# TPT1 – Translationally-controlled tumor protein, Homo sapiens (entries 1 to 250 of 1252)

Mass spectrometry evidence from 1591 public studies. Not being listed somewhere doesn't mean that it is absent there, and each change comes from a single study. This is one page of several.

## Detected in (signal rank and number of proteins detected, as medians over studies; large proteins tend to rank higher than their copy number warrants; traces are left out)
• IMR-90 cells	#18 of 7500 (1 study)
• HGEK-16 gingival keratinocytes (Homo sapiens with Aggregatibacter aphrophilus with Aggregatibacter actinomycetemcomitans)	#44 of 3300 (1 study)
• HGEK-16 gingival keratinocytes	#43 of 3100 (1 study)
• OV81.2 cells	#68 of 7200 (1 study)
• HGEK-16 gingival keratinocytes (Homo sapiens with Aggregatibacter actinomycetemcomitans)	#50 of 3300 (1 study)
• HGEK-16 gingival keratinocytes (Homo sapiens with Aggregatibacter aphrophilus)	#55 of 3300 (1 study)
• telencephalic organoids	#75 of 5900 (1 study)
• blastocyst	#96 of 5800 (1 study)
• SK-MEL-239 cells	#89 of 4700 (1 study)
• SW1990 cells	#110 of 7000 (1 study)
• KG-1a cells	#110 of 6000 (1 study)
• PL-21 cells	#110 of 5700 (1 study)
• bronchial epithelial cells (Homo sapiens with Severe acute respiratory syndrome coronavirus 2)	#110 of 5400 (1 study)
• HCC1937 cells	#95 of 4100 (1 study)
• urothelial cells (Homo sapiens with BK polyomavirus)	#130 of 7500 (1 study)
• colon cancer cells	#120 of 6100 (1 study)
• bronchial epithelial cells (Homo sapiens with Severe acute respiratory syndrome-related coronavirus)	#120 of 5400 (1 study)
• SQ20B cells	#93 of 3200 (1 study)
• HMEC-1 cells	#95 of 3300 (1 study)
• SK-MEL-147 cells	#150 of 8000 (1 study)
• urothelial cells	#150 of 7500 (1 study)
• stratum corneum	#100 of 3500 (1 study)
• OE19 cells	#100 of 3200 (1 study)
• SK-HEP-1 cells	#110 of 3600 (1 study)
• HEK293T cells (Homo sapiens with Severe acute respiratory syndrome coronavirus 2)	#130 of 5200 (1 study)
• stem cell-derived islets	#140 of 4700 (1 study)
• SET-2 cells	#150 of 5900 (1 study)
• BLM cells	#180 of 7700 (1 study)
• HFFF-TERT fibroblasts (Homo sapiens with human cytomegalovirus)	#160 of 5800 (1 study)
• EBC-1 cells	#150 of 5000 (2 studies, 140 to 150)
• hTERT RPE-1 cells	#180 of 7100 (3 studies, 170 to 440)
• MDA-MB-415 cells	#130 of 4000 (1 study)
• U1 cells (Homo sapiens with Human immunodeficiency virus 1)	#170 of 6400 (1 study)
• U937 cells	#160 of 5400 (6 studies, 34 to 1100)
• fibroblasts (Homo sapiens with Murine respirovirus)	#180 of 7300 (1 study)
• MOLM-13 cells	#150 of 4800 (4 studies, 34 to 530)
• 143B cells	#150 of 4500 (1 study)
• SKM-1 cells	#170 of 6000 (1 study)
• EGI-1 cells	#170 of 5800 (1 study)
• OVCAR-8 cells	#140 of 4100 (2 studies, 77 to 210)
• renal proximal tubular epithelial cells (Homo sapiens with BK polyomavirus)	#200 of 7500 (1 study)
• BT-20 cells	#180 of 6000 (2 studies, 73 to 280)
• fibroblasts (Homo sapiens with human cytomegalovirus)	#190 of 6600 (1 study)
• iPSC-derived myoblasts	#180 of 5700 (1 study)
• myoblasts (Homo sapiens with Zika virus)	#140 of 3300 (1 study)
• WM239A cells	#200 of 7200 (1 study)
• skin organoid epidermis	#200 of 7100 (1 study)
• BT40 cells	#160 of 4600 (1 study)
• germinal vesicle oocytes	#190 of 6000 (1 study)
• SupT1 cells	#120 of 2300 (1 study)
• renal proximal tubular epithelial cells	#210 of 7500 (1 study)
• KG-1 cells	#190 of 6000 (1 study)
• CD8+ T cell clones	#130 of 2800 (1 study)
• JJN-3 cells	#230 of 8400 (1 study)
• cultured adipocytes	#200 of 6000 (1 study)
• lymphoma cell lines	#240 of 9100 (1 study)
• colorectal cancer organoids	#200 of 6200 (3 studies, 170 to 260)
• microglia	#220 of 7200 (1 study)
• JSQ-3 cells	#150 of 3300 (1 study)
• 1321N1 cells	#270 of 11000 (1 study)
• Hs68 cells	#89 of 1200 (1 study)
• NCI-H1568 cells	#220 of 7200 (1 study)
• 2-cell embryo	#210 of 6100 (1 study)
• head and neck squamous cell carcinoma tumor	#260 of 9200 (1 study)
• double-positive cells	#210 of 5800 (1 study)
• MDA-MB-436 cells	#110 of 1600 (1 study)
• MM6 cells	#210 of 5900 (1 study)
• THP-1 cells (Homo sapiens with Mycobacterium marinum)	#150 of 3100 (1 study)
• hESC-derived organoids	#240 of 7200 (1 study)
• A549-ACE2 cells (Homo sapiens with Severe acute respiratory syndrome-related coronavirus)	#210 of 5700 (1 study)
• PANC-1 and stellate cell co-culture	#130 of 2200 (1 study)
• SKOV3-IP1 cells	#220 of 6300 (1 study)
• HPNE cells	#200 of 4900 (1 study)
• BJ-5ta cells	#230 of 6400 (1 study)
• kidney tubular epithelial cells	#270 of 9200 (1 study)
• QH cells	#170 of 3500 (1 study)
• cultured breast cell line	#240 of 6900 (1 study)
• NB4 cells	#210 of 4900 (2 studies, 190 to 230)
• SCC61 cells	#170 of 3300 (1 study)
• 293T cells (Homo sapiens with Severe acute respiratory syndrome coronavirus 2)	#260 of 7600 (1 study)
• triple-negative breast cancer cells	#150 of 2300 (1 study)
• SeAx cells	#180 of 3500 (1 study)
• HFF-1 cells (Homo sapiens with Monkeypox virus)	#170 of 3000 (1 study)
• OMM2.5 cells	#180 of 3400 (1 study)
• SK-BR-3 cells	#240 of 5600 (3 studies, 240 to 1400)
• HMy2.C1R cells	#280 of 7700 (1 study)
• AGS cells	#240 of 5300 (3 studies, 170 to 340)
• Huh7 cells (Homo sapiens with SARS coronavirus)	#260 of 6500 (1 study)
• A375 cells	#250 of 5800 (15 studies, middle half 220 to 330)
• Flp-In 293 cells	#290 of 7700 (1 study)
• BeWo b30 cells	#210 of 4000 (1 study)
• SNU-387 cells	#260 of 6300 (2 studies, 200 to 330)
• keratinocytes	#210 of 4000 (5 studies, 67 to 700)
• activated CD4+ T cells	#200 of 3400 (1 study)
• KGN cells	#220 of 4100 (3 studies, 160 to 530)
• Ramos cells	#230 of 4500 (5 studies, 52 to 250)
• HUVEC-CS cells	#260 of 5900 (1 study)
• RS4;11 cells	#260 of 5800 (1 study)
• cytotrophoblast progenitor cells	#180 of 2900 (1 study)
• coronary artery smooth muscle cells	#210 of 3800 (1 study)
• dermal lymphatic endothelial cells	#230 of 4600 (1 study)
• SW480 cells	#280 of 6700 (8 studies, middle half 230 to 450)
• pancreatic cancer cell lines	#200 of 3500 (1 study)
• A375R cells	#260 of 5600 (1 study)
• HEK293 Flp-In cells	#320 of 8400 (1 study)
• SEM cells	#310 of 8100 (1 study)
• differentiated neural progenitor cells	#270 of 5900 (1 study)
• SaOS-2 cells	#260 of 5400 (2 studies, 200 to 320)
• PLB-985 cells	#270 of 5900 (1 study)
• A-498 cells	#300 of 7400 (1 study)
• HEL92.1.7 cells	#270 of 5800 (1 study)
• LN-229 cells	#190 of 2900 (1 study)
• myoblasts	#180 of 2700 (2 studies, 140 to 230)
• neurons	#270 of 5800 (1 study)
• THP-1 cells (Homo sapiens with Semliki Forest virus)	#250 of 4900 (1 study)
• pericytes (Homo sapiens with Human immunodeficiency virus 1 with Severe acute respiratory syndrome coronavirus 2)	#290 of 6500 (1 study)
• olfactory neuroepithelial cells	#200 of 2900 (1 study)
• SD-1 cells	#280 of 5700 (1 study)
• BEAS-2B cells	#180 of 2500 (3 studies, 120 to 1300)
• bone marrow mesenchymal progenitor cells	#220 of 3500 (1 study)
• A549 cells (Homo sapiens with Influenza A virus)	#310 of 7100 (4 studies, 210 to 1400)
• SIG-M5 cells	#280 of 5800 (1 study)
• reticulocytes	#130 of 1200 (1 study)
• nasal secretions	#140 of 1400 (1 study)
• OCI-AML5 cells	#290 of 5900 (1 study)
• U-87 MG cells	#270 of 5200 (4 studies, 140 to 590)
• SK-OV-3 cells	#240 of 3900 (5 studies, 120 to 1100)
• N/TERT keratinocytes	#260 of 4700 (1 study)
• A549-ACE2 cells (Homo sapiens with Severe acute respiratory syndrome coronavirus 2)	#290 of 5700 (3 studies, 210 to 650)
• nasal epithelium ALI culture (Homo sapiens with Severe acute respiratory syndrome coronavirus 2)	#260 of 4300 (1 study)
• bone marrow reticulocytes	#160 of 1700 (1 study)
• Ewing sarcoma cells	#330 of 7300 (1 study)
• HT-1080 cells	#280 of 5000 (5 studies, 100 to 830)
• trophectoderm stem cells	#220 of 3000 (1 study)
• AC16 cells	#320 of 6500 (2 studies, 280 to 350)
• SK-N-BE(2)-C cells	#270 of 4700 (1 study)
• RPMI-8226 cells	#280 of 4900 (3 studies, 280 to 540)
• Caco-2 cells	#270 of 4500 (7 studies, 170 to 3200)
• HaCaT cells (Homo sapiens with Human alphaherpesvirus 1)	#310 of 5800 (1 study)
• bladder cancer cell lines	#280 of 4900 (1 study)
• HBEC3-KT cells	#280 of 4600 (1 study)
• pericytes (Homo sapiens with Severe acute respiratory syndrome coronavirus 2)	#340 of 6500 (1 study)
• Capan-2 cells	#250 of 3700 (2 studies, 220 to 290)
• HFFF-TERT fibroblasts (Homo sapiens with Vaccinia virus)	#350 of 6900 (2 studies, 300 to 400)
• SUM159PT cells	#310 of 5600 (6 studies, 130 to 790)
• luminal progenitor cells	#320 of 5800 (1 study)
• A549-ACE2 cells	#320 of 5700 (3 studies, 220 to 880)
• Huh7 xenograft tumor (Homo sapiens with Mus musculus)	#280 of 4400 (1 study)
• Huh-7 Lunet cells	#220 of 2700 (1 study)
• meibomian gland carcinoma cells	#260 of 3800 (1 study)
• A549 cells (Homo sapiens with Influenza B virus)	#310 of 5300 (1 study)
• JeKo-1 cells	#320 of 5500 (1 study)
• prostate tumor xenograft	#170 of 1500 (1 study)
• RPTEC/TERT1 cells	#220 of 2700 (1 study)
• Panc 10.05 cells	#320 of 5500 (1 study)
• NCI-H838 cells	#240 of 3100 (1 study)
• Mono-Mac-6 cells	#330 of 6000 (1 study)
• tumor pericytes	#320 of 5600 (1 study)
• A1847 cells	#290 of 4400 (1 study)
• circulating osteoprogenitor cells	#230 of 2900 (1 study)
• low-grade serous ovarian carcinoma cell lines	#320 of 5500 (1 study)
• DLD-1 cells	#280 of 4200 (8 studies, middle half 150 to 340)
• T24 cells	#290 of 4400 (4 studies, 73 to 850)
• tumor-associated macrophages	#300 of 4700 (2 studies, 260 to 340)
• gingiva	#170 of 1400 (1 study)
• 293T cells	#320 of 5400 (2 studies, 270 to 370)
• SGBS preadipocytes	#220 of 2600 (1 study)
• KMS-34 cells	#300 of 4700 (1 study)
• HCT116 cells	#320 of 5400 (32 studies, middle half 220 to 460)
• Panc-1 cells	#340 of 5900 (7 studies, 130 to 440)
• UT-7 cells	#340 of 5900 (1 study)
• BE(2)-C cells	#330 of 5400 (2 studies, 150 to 510)
• ACH-3P cells	#230 of 2600 (1 study)
• teratoma	#260 of 3400 (1 study)
• H1975 cells	#250 of 3000 (1 study)
• adipose-derived stem cells	#250 of 3100 (1 study)
• THP-1 cells	#300 of 4400 (19 studies, middle half 220 to 480)
• OCI-Ly1 cells	#400 of 7900 (1 study)
• HFFF-TERT fibroblasts	#380 of 6900 (2 studies, 340 to 420)
• aortic endothelial cells	#360 of 6100 (2 studies, 250 to 460)
• nasal epithelium ALI culture	#300 of 4300 (1 study)
• tumor interstitial fluid	#170 of 1400 (2 studies, 120 to 220)
• HFFF-TERT fibroblasts (Homo sapiens with Human betaherpesvirus 5)	#390 of 7000 (2 studies, 210 to 560)
• MD55A3 cells	#400 of 7700 (1 study)
• SW1463 cells	#430 of 8600 (1 study)
• Huh7 cells (Homo sapiens with Severe acute respiratory syndrome coronavirus 2)	#360 of 5900 (2 studies, 290 to 430)
• induced regulatory T cells	#270 of 3500 (1 study)
• IMR-32 cells	#260 of 3200 (1 study)
• RCC4 cells	#370 of 6300 (1 study)
• mobilized peripheral blood CD34+ cells	#430 of 8300 (1 study)
• H226 cells	#260 of 3100 (1 study)
• MCF7 cells	#300 of 4200 (36 studies, middle half 240 to 580)
• EOL-1 cells	#360 of 5900 (1 study)
• THP-1 macrophages	#270 of 3200 (11 studies, middle half 150 to 360)
• mature monocyte-derived dendritic cells	#290 of 3800 (1 study)
• NCI-H2030 cells	#360 of 5600 (2 studies, 250 to 460)
• ML-2 cells	#360 of 5800 (1 study)
• ME-1 cells	#360 of 5800 (1 study)
• low-grade serous ovarian cancer cells	#280 of 3400 (1 study)
• NCI-H1975 cells	#360 of 5500 (2 studies, 320 to 400)
• H1792 cells	#260 of 2900 (1 study)
• Huh7 cells (Homo sapiens with Poliovirus)	#200 of 1800 (1 study)
• HFF-1 cells	#330 of 4700 (4 studies, 120 to 540)
• RPE1 cells	#260 of 3000 (6 studies, 200 to 520)
• WPMY-1 cells	#270 of 3100 (1 study)
• SNU-C5 cells (Homo sapiens with Escherichia coli)	#470 of 9100 (1 study)
• mammary epithelial and breast cancer cell lines	#320 of 4300 (1 study)
• HK-2 cells	#340 of 4600 (2 studies, 290 to 380)
• mesenchymal stem cells	#340 of 4800 (4 studies, 300 to 1100)
• brain endothelial cells	#460 of 8500 (1 study)
• H1688 cells	#230 of 2200 (1 study)
• endothelial colony forming cells	#460 of 8300 (1 study)
• cardiac endothelial cells	#460 of 8400 (1 study)
• AC16 cells (Homo sapiens with Severe acute respiratory syndrome coronavirus 2)	#330 of 4400 (1 study)
• patient-derived glioblastoma cells	#320 of 4100 (1 study)
• liver endothelial cells	#460 of 8400 (1 study)
• HK-2 cells (Homo sapiens with Severe acute respiratory syndrome coronavirus 2)	#330 of 4300 (1 study)
• kidney endothelial cells	#470 of 8500 (1 study)
• SNU-C5 cells	#460 of 8000 (1 study)
• blood outgrowth endothelial cells	#470 of 8300 (1 study)
• Hs 766T cells	#270 of 2700 (1 study)
• LPS141 cells	#420 of 6600 (1 study)
• MRC-5 cells	#250 of 2400 (2 studies, 220 to 280)
• NCI-H1650 cells	#300 of 3300 (1 study)
• synovial fibroblasts	#330 of 4100 (2 studies, 110 to 550)
• skin fibroblasts	#350 of 4400 (7 studies, 59 to 1300)
• iPSC-derived midbrain progenitor cells	#430 of 6700 (1 study)
• bone marrow plasma cells	#330 of 3900 (1 study)
• trophectoderm-like cells	#490 of 8600 (1 study)
• cartilage chondrocytes	#300 of 3100 (1 study)
• articular chondrocytes	#340 of 4000 (2 studies, 230 to 450)
• hepatocyte-like cells	#310 of 3300 (1 study)
• upper respiratory tract swabs (Homo sapiens with Severe acute respiratory syndrome coronavirus 2)	#190 of 1200 (1 study)
• podocytes	#270 of 2400 (1 study)
• OCI-AML2 cells	#390 of 5200 (2 studies, 320 to 460)
• A549 cells (Homo sapiens with Severe acute respiratory syndrome coronavirus 2)	#350 of 4100 (4 studies, 260 to 360)
• menstrual blood-derived mesenchymal stem cells	#200 of 1300 (1 study)
• Huh7 cells (Homo sapiens with Zika virus)	#230 of 1800 (1 study)
• hepatic progenitor cells	#320 of 3400 (1 study)
• lung endothelial cells	#500 of 8500 (1 study)
• cancer cell lines	#460 of 6900 (2 studies, 190 to 720)
• HFFF2 cells (Homo sapiens with Human betaherpesvirus 5)	#450 of 6800 (1 study)
• pluripotent stem cell-derived neurons	#350 of 4100 (1 study)
• SK-N-SH cells (Homo sapiens with West Nile virus)	#310 of 3200 (1 study)
• kidney organoids	#340 of 3800 (2 studies)
• Huh7 cells	#460 of 6900 (13 studies, middle half 330 to 780)
• Jurkat cells	#420 of 5900 (18 studies, middle half 310 to 500)
• OCI cells	#300 of 2900 (1 study)
• HFF-1 cells (Homo sapiens with Human betaherpesvirus 5)	#390 of 5100 (1 study)
• MEL202 R625G-DEG cells	#490 of 7900 (1 study)